== Proteins labelled by the tellurium isoprenoid probe C10TeOPP in human AML-3 leukemia cells, compared with FPP-treated cells ==

AML-3 human acute myeloid leukemia cells were fed C10TeOPP, a ten-carbon isoprenoid diphosphate carrying a tellurophene ring, for 24 h. Cellular prenyltransferases can attach it in place of farnesyl diphosphate (FPP), and it is preferred by farnesyltransferase. After lysis, probe-tagged proteins were biotinylated by an oxidation-controlled tellurophene–alkyne cycloaddition, captured on NeutrAvidin beads and quantified by TMT. Cells given natural FPP went through the same steps and serve as the background for nonspecific capture.

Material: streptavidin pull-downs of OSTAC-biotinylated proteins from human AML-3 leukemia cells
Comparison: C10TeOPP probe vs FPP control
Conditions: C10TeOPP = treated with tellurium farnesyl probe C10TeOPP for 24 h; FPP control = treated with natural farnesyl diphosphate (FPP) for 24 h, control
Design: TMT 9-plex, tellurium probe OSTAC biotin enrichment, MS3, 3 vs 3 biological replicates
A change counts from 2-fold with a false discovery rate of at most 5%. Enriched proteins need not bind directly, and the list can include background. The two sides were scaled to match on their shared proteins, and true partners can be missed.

Of 1027 proteins tested, 8 were enriched.

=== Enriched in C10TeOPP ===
Gene	Factor	Replicates agreeing	q
DNAJA2	7x	3/3	9e-10
YKT6	4.8x	3/3	5e-08
RHEB	4.3x	3/3	9e-08
NRAS/HRAS/KRAS	4x	3/3	1e-08
DNAJA1	3.4x	3/3	1e-07
NAP1L4	3.3x	3/3	6e-08
BROX	2.3x	3/3	1e-06
LMNB1	2.2x	3/3	7e-08

The enriched proteins include classic farnesyltransferase substrates ending in a CaaX motif: the HSP40 chaperones DNAJA1 and DNAJA2, the small GTPases RHEB and NRAS, lamin B1, NAP1L4, BROX and the SNARE YKT6. Enrichment reflects how much probe each protein took up relative to nonspecific bead binding, not how abundant the protein is in the cell.